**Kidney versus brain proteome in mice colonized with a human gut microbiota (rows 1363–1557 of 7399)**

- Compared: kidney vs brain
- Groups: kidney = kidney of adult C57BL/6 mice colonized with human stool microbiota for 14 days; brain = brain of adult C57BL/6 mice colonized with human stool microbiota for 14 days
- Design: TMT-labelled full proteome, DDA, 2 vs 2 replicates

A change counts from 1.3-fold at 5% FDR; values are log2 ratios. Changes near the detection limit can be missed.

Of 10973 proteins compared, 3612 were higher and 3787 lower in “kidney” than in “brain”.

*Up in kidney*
Grhpr [Q91Z53]: +1.7, q=0.0001; Agpat2 [Q8K3K7]: +1.7, q=0.002; C2 [P21180]: +1.7, q=9e-05; Serpina1a [P07758]: +1.7, q=8e-05; Etfdh [Q921G7]: +1.7, q=8e-05; Plac9 [Q8K262]: +1.7, q=5e-05; Lrba [Q9ESE1]: +1.6, q=4e-05; Lamc1 [P02468]: +1.6, q=4e-05; Cndp2 [Q9D1A2]: +1.6, q=4e-05; Cth [Q8VCN5]: +1.6, q=0.0008; Acad9 [Q8JZN5]: +1.6, q=4e-05; Gstk1 [Q9DCM2]: +1.6, q=0.0001.
Slc25a17 [O70579]: +1.6, q=4e-05; Afmid [Q8K4H1]: +1.6, q=0.0003; Pycard [Q9EPB4]: +1.6, q=4e-05; Upk3b [Q80YF6]: +1.6, q=5e-05; Cd2ap [Q9JLQ0]: +1.6, q=4e-05; Lamp2 [P17047]: +1.6, q=4e-05; Plg [P20918]: +1.6, q=8e-05; Pccb [Q99MN9]: +1.6, q=4e-05; Cpox [P36552]: +1.6, q=4e-05; C1qtnf3 [Q9ES30]: +1.6, q=0.0001; Far1 [Q922J9]: +1.6, q=6e-05; Kif12 [Q9D2Z8]: +1.6, q=4e-05.
Akr1c18 [Q8K023]: +1.6, q=4e-05; B2m [P01887]: +1.6, q=0.0005; Tpm4 [Q6IRU2]: +1.6, q=4e-05; Tmt1b [Q9DD20]: +1.6, q=0.0006; Sephs2 [P97364]: +1.6, q=0.0009; Col1a2 [Q01149]: +1.6, q=0.0002; Nadsyn1 [Q711T7]: +1.6, q=4e-05; Bend5 [Q8C6D4]: +1.6, q=8e-05; Crat [P47934]: +1.6, q=5e-05; Gm11639 [A0A1D5RLM8]: +1.6, q=0.0001; Dera [Q91YP3]: +1.6, q=5e-05; Dysf [Q9ESD7]: +1.6, q=5e-05.
Nudt8 [Q9CR24]: +1.6, q=5e-05; Rmdn1 [Q9DCV4]: +1.6, q=6e-05; Gclm [O09172]: +1.6, q=5e-05; Amt [Q8CFA2]: +1.6, q=5e-05; Folr1 [P35846]: +1.6, q=0.002; Esd [Q9R0P3]: +1.6, q=5e-05; Tysnd1 [Q9DBA6]: +1.6, q=6e-05; Fars2 [Q99M01]: +1.6, q=5e-05; Ptprk [P35822]: +1.6, q=5e-05; Sp110 [Q8BVK9]: +1.6, q=5e-05; Crls1 [Q80ZM8]: +1.6, q=0.0002; Suox [Q8R086]: +1.6, q=0.0001.
Slc25a42 [Q8R0Y8]: +1.6, q=5e-05; Chil3 [O35744]: +1.6, q=5e-05; Sypl1 [O09117]: +1.6, q=0.0002; Acot3 [Q9QYR7]: +1.6, q=8e-05; Thbs1 [P35441]: +1.6, q=5e-05; Ntn1 [O09118]: +1.6, q=5e-05; Tmem86a [Q9D8N3]: +1.6, q=9e-05; Hnf1b [P27889]: +1.6, q=0.0001; Acaa1a [Q921H8]: +1.6, q=5e-05; Serpinf2 [Q61247]: +1.6, q=6e-05; Niban1 [Q3UW53]: +1.6, q=5e-05; Trap1 [Q9CQN1]: +1.6, q=5e-05.
Cbr4 [Q91VT4]: +1.6, q=5e-05; Ca15 [Q99N23]: +1.6, q=0.0001; Anxa1 [P10107]: +1.6, q=6e-05; Cfhr4 [E9Q8B5]: +1.6, q=5e-05; Cox15 [Q8BJ03]: +1.6, q=5e-05; Casr [Q9QY96]: +1.6, q=5e-05; Aldh2 [P47738]: +1.6, q=0.0006; Hbq1b [Q3U0A6]: +1.6, q=5e-05; Acp6 [Q8BP40]: +1.6, q=5e-05; Parva [Q9EPC1]: +1.6, q=5e-05; P4ha2 [Q60716]: +1.6, q=5e-05; 2200002D01Rik [Q9D809]: +1.6, q=6e-05.
Myo7a [P97479]: +1.6, q=5e-05; Slc26a1 [P58735]: +1.6, q=5e-05; Adap2 [Q8R2V5]: +1.6, q=7e-05; Kel [Q9EQF2]: +1.6, q=7e-05; Prdx1 [P35700]: +1.6, q=0.0001; Cd4 [P06332]: +1.6, q=0.0001; Uncharacterized protein C3orf62 homolog (Q9D9C7): +1.6, q=0.0002; Plekhf2 [Q91WB4]: +1.6, q=0.0001; Lratd2 [D3YXJ5]: +1.6, q=5e-05; Ighv1-62-2 [A0A075B680]: +1.6, q=0.0004; Nampt [Q99KQ4]: +1.6, q=5e-05; Fn1 [P11276]: +1.6, q=5e-05.
Pdzd4 [Q9QY39]: +1.6, q=5e-05; Aff1 [O88573]: +1.6, q=8e-05; Slc25a48 [Q8BW66]: +1.6, q=0.0004; Des [P31001]: +1.6, q=5e-05; Hrg [Q9ESB3]: +1.6, q=0.0001; Hps4 [Q99KG7]: +1.6, q=6e-05; Cst6 [Q9D1B1]: +1.6, q=0.0001; Pcbd2 [Q9CZL5]: +1.6, q=5e-05; Ctsz [Q9WUU7]: +1.6, q=7e-05; Slc19a1 [P41438]: +1.6, q=5e-05; Fblim1 [Q71FD7]: +1.6, q=7e-05; Man2a1 [P27046]: +1.6, q=0.0001.
Pi16 [Q9ET66]: +1.6, q=5e-05.

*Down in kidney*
Pick1 [Q62083]: -2.1, q=3e-05; Tmem132a [Q922P8]: -2.1, q=3e-05; Stxbp5l [Q5DQR4]: -2.1, q=3e-05; Arhgap20 [Q6IFT4]: -2.1, q=3e-05; Pygb [Q8CI94]: -2.1, q=3e-05; Ptprn2 [P80560]: -2.1, q=3e-05; Bend6 [Q6PFX2]: -2.1, q=0.0001; Rimbp2 [Q80U40]: -2.1, q=3e-05; Hapln2 [Q9ESM3]: -2.1, q=4e-05; Psd [Q5DTT2]: -2.1, q=3e-05; Lrfn2 [Q80TG9]: -2.1, q=3e-05; Wdr54 [Q9R0D8]: -2.1, q=3e-05; Kndc1 [Q0KK55]: -2.1, q=3e-05; Atp2b1 [G5E829]: -2.1, q=3e-05; Cbln4 [Q8BME9]: -2.1, q=3e-05; Kcnh5 [Q920E3]: -2.1, q=3e-05; Slc25a31 [Q3V132]: -2.1, q=0.0001; Kif2a [P28740]: -2.1, q=3e-05; Megf10 [Q6DIB5]: -2.1, q=3e-05; Cfap251 [E9Q743]: -2.1, q=0.003; Glra1 [Q64018]: -2.1, q=5e-05; Kcnma1 [Q08460]: -2.1, q=3e-05.
Fxyd6 [Q9D164]: -2.1, q=3e-05; Xaf1 [Q5NBU8]: -2.1, q=0.0003; Rasgrp1 [Q9Z1S3]: -2.1, q=3e-05; Prkab2 [Q6PAM0]: -2.1, q=3e-05; Iqsec1 [Q8R0S2]: -2.1, q=3e-05; Amigo1 [Q80ZD8]: -2.1, q=3e-05; Gria3 [Q9Z2W9]: -2.1, q=0.0003; Atp2b4 [Q6Q477]: -2.1, q=3e-05; Ttn [A2ASS6]: -2.1, q=8e-05; Rnf141 [Q99MB7]: -2.1, q=3e-05; Rundc3b [Q6PDC0]: -2.1, q=3e-05; Tmeff2 [Q9QYM9]: -2.1, q=3e-05; Fsd1 [Q7TPM6]: -2.1, q=3e-05; Cacng2 [O88602]: -2.1, q=0.0001; Adgrb3 [Q80ZF8]: -2.1, q=3e-05; Nt5dc3 [Q3UHB1]: -2.1, q=3e-05; Nt5c1a [A3KFX0]: -2.1, q=3e-05; Akap7 [Q7TN79]: -2.1, q=3e-05; Prex1 [Q69ZK0]: -2.1, q=3e-05; Akap6 [E9Q9K8]: -2.1, q=3e-05; Gspt2 [Q149F3]: -2.1, q=3e-05; Lonrf2 [F6ZE64]: -2.1, q=3e-05.
Ralyl [Q8BTF8]: -2.1, q=3e-05; Rtl8b [Q9D1F0]: -2.1, q=3e-05; Crym [O54983]: -2.1, q=3e-05; Nrg2 [P56974]: -2.1, q=4e-05; Rundc3a [O08576]: -2.1, q=3e-05; Slc17a8 [Q8BFU8]: -2.1, q=3e-05; Rnf150 [Q5DTZ6]: -2.1, q=3e-05; Inpp4a [Q9EPW0]: -2.1, q=3e-05; Tpbg [Q9Z0L0]: -2.1, q=4e-05; Carmil3 [Q3UFQ8]: -2.1, q=3e-05; Ntrk3 [Q6VNS1]: -2.1, q=3e-05; Pnck [Q9QYK9]: -2.1, q=3e-05; Pitpnm2 [Q6ZPQ6]: -2.1, q=3e-05; Slitrk3 [Q810B9]: -2.1, q=3e-05; Ano3 [A2AHL1]: -2.1, q=3e-05; Dlg3 [P70175]: -2.1, q=3e-05; Stk32c [Q8QZV4]: -2.1, q=3e-05; Haghl [Q9DB32]: -2.1, q=3e-05; Ccdc177 [Q3UHB8]: -2.1, q=3e-05; Armcx3 [Q8BHS6]: -2.1, q=3e-05; Asic1 [Q6NXK8]: -2.1, q=3e-05; Prkca [P20444]: -2.1, q=3e-05.
Grik2 [P39087]: -2.1, q=3e-05; Frmd5 [Q6P5H6]: -2.1, q=3e-05; Wdr47 [Q8CGF6]: -2.1, q=3e-05; Palm [Q9Z0P4]: -2.1, q=4e-05; Abr [Q5SSL4]: -2.1, q=3e-05; Sst [P60041]: -2.1, q=3e-05; Ap2a1 [P17426]: -2.1, q=3e-05; Mthfd1l [Q3V3R1]: -2.1, q=3e-05; Cttnbp2 [B9EJA2]: -2.1, q=3e-05; Chrm3 [Q9ERZ3]: -2.1, q=3e-05; Rtn4rl2 [Q7M6Z0]: -2.1, q=3e-05; Ankrd29 [D3YVV3]: -2.1, q=3e-05; Hmx3 [P42581]: -2.1, q=3e-05; Hid1 [Q8R1F6]: -2.1, q=4e-05; Chrnb2 [Q9ERK7]: -2.1, q=0.0001; Sh2d5 [Q8JZW5]: -2.1, q=3e-05; Chl1 [P70232]: -2.1, q=3e-05; Purg [Q8R4E6]: -2.1, q=3e-05; Clasp2 [Q8BRT1]: -2.1, q=3e-05; Arxes1 [C0HK79]: -2.1, q=3e-05; Ttbk1 [Q6PCN3]: -2.1, q=3e-05; Coro1a [O89053]: -2.1, q=3e-05.
Syndig1 [A2ANU3]: -2.1, q=3e-05; Fam171b [Q14CH0]: -2.1, q=3e-05; Adgrl3 [Q80TS3]: -2.1, q=3e-05; Agpat4 [Q8K4X7]: -2.1, q=3e-05; Ppp3cc [P48455]: -2.1, q=3e-05; Kcna6 [Q61923]: -2.1, q=3e-05; Cracdl [E9Q3M9]: -2.1, q=3e-05; Grin2c [Q01098]: -2.1, q=5e-05; Praf2 [Q9JIG8]: -2.1, q=3e-05; Coro2b [Q8BH44]: -2.1, q=4e-05.